Title: sbi (Immunoglobulin-binding protein Sbi) in Staphylococcus aureus [Q2FVK5]

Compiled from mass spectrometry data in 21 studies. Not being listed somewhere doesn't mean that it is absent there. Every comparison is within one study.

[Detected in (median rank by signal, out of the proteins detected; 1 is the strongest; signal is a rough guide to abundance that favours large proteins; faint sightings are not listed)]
- cultured cells: rank 520 of 1500 (14 studies, middle half 250 to 740)

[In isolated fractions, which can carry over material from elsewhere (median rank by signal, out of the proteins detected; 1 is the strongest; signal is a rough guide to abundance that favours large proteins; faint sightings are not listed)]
- cultured cells, culture medium: rank 10 of 550 (4 studies, 3 to 140)
- cultured cells, cell surface: rank 14 of 560 (3 studies, 5 to 40)

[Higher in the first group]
- stationary phase vs exponential phase [Staphylococcus aureus NCTC8325 cultures in Mueller-Hinton broth]: 3.1× (n=4)
- pooled human serum (2 h) vs RPMI 1640 medium (2 h) [Staphylococcus aureus strain BPH2760 cultured cells]: 5.1× (n=6)
- pooled human serum (2 h) vs RPMI 1640 medium (2 h) [Staphylococcus aureus strain BPH2819 cultured cells]: 5.7× (n=6)
- monensin-resistant mutant 1 vs susceptible parent strain [Staphylococcus aureus USA300 JE2 strains grown in Mueller-Hinton broth]: 2.2× (n=2)
- monensin-resistant mutant 2 vs susceptible parent strain [Staphylococcus aureus USA300 JE2 strains grown in Mueller-Hinton broth]: 2.4× (n=2)
- monensin-resistant mutant 3 vs susceptible parent strain [Staphylococcus aureus USA300 JE2 strains grown in Mueller-Hinton broth]: 1.7× (n=2)
- monensin-resistant mutant 4 vs susceptible parent strain [Staphylococcus aureus USA300 JE2 strains grown in Mueller-Hinton broth]: 1.6× (n=2)
- 0.39 µM I16 vs DMSO, exponential phase [Staphylococcus aureus NCTC 8325 cultures in exponential growth phase]: 1.6× (n=3)
- 500 µM 2,2-dipyridyl (6 h) vs untreated [Staphylococcus aureus USA300 LAC wild-type cells grown in TSB]: 1.6× (n=3)
- 6 h vs 3 h of growth [cells of Staphylococcus aureus USA300 LAC grown in TSB]: 3.1× (n=4)
- 16 h vs 3 h of growth [cells of Staphylococcus aureus USA300 LAC grown in TSB]: 2.5× (n=4)
- TiO2 nanotube surface vs plain 3D-printed titanium surface [Staphylococcus aureus NCTC 8325 bacteria adhered to 3D-printed Ti-6Al-4V ELI surfaces for 8 h]: 2× (n=3)

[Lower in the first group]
- sorafenib (1.5 µM, 1.5 h) vs DMSO [Staphylococcus aureus NCTC 8325 cells grown in B medium]: 2.3× (n=4)
- sorafenib-resistant isolate (1st) vs wild type [Staphylococcus aureus NCTC 8325 cells grown in B medium]: 10× (n=4)
- sorafenib-resistant isolate (2nd) vs wild type [Staphylococcus aureus NCTC 8325 cells grown in B medium]: 3.7× (n=4)
- sorafenib (1.5 µM) vs DMSO [surface proteins shaved from Staphylococcus aureus NCTC 8325 cells]: 3.8× (n=4)
- sorafenib vs control analog SFN-C [surface proteins shaved from Staphylococcus aureus NCTC 8325 cells]: 2.9× (n=4)
- Stk1 (pknB) disruption vs control sdrE disruption [Staphylococcus aureus USA300 JE2 transposon mutants grown overnight in Todd Hewitt broth]: 1.6× (n=4)
- crizotinib (0.5x MIC, 1 h) vs untreated [S. aureus Newman cultured in TSB]: 2.2× (n=3)
- crizotinib (0.5x MIC, 2 h) vs untreated [S. aureus Newman cultured in TSB]: 6.9× (n=3)
- A549 cell infection environment vs TSB medium [ciprofloxacin-resistant Staphylococcus aureus (strain NCTC 8325 background)]: 2.2× (n=3)
- 3.13 µM I16 vs DMSO, exponential phase [Staphylococcus aureus NCTC 8325 cultures in exponential growth phase]: 2.3× (n=3)
- 6 µM L15 (5 h) vs DMSO [Staphylococcus aureus USA300 Lac (JE2) cells]: 2.3× (n=4)
- 6 h vs 3 h of growth [secreted proteins from Staphylococcus aureus USA300 LAC cultures grown in TSB]: 1.5× (n=4)
- 16 h vs 3 h of growth [secreted proteins from Staphylococcus aureus USA300 LAC cultures grown in TSB]: 10× (n=4)
- SS1045B (0.5 uM, 18 h) vs DMSO vehicle [culture supernatant (secretome) of methicillin-resistant Staphylococcus aureus MRSA-1369 grown in chemically defined medium]: 2.9× (n=3)
- growth in milk vs growth on BHI [Staphylococcus aureus JE2 (MRSA) cultures grown on agar]: 2.4× (n=5)
- growth in milk vs growth on bovine serum [Staphylococcus aureus JE2 (MRSA) cultures grown on agar]: 2.9× (n=5)

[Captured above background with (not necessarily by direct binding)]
- ABP2 probe (2 uM) vs DMSO [activity-based probe pull-downs from Staphylococcus aureus cells]: 7.6× (n=3)
- ABP2 probe (5 uM) vs DMSO [activity-based probe pull-downs from Staphylococcus aureus cells]: 16× (n=3)
- ABP3 probe (2 uM) vs DMSO [activity-based probe pull-downs from Staphylococcus aureus cells]: 2.8× (n=3)
- ABP3 probe (5 uM) vs DMSO [activity-based probe pull-downs from Staphylococcus aureus cells]: 4.6× (n=3); this study has 2 more such comparisons
- MpPPyneOX probe pull-down vs DMSO control pull-down [streptavidin pull-downs of desthiobiotin-clicked proteins from Staphylococcus aureus NCTC 8325 cells]: quantified only in MpPPOX probe (n=3)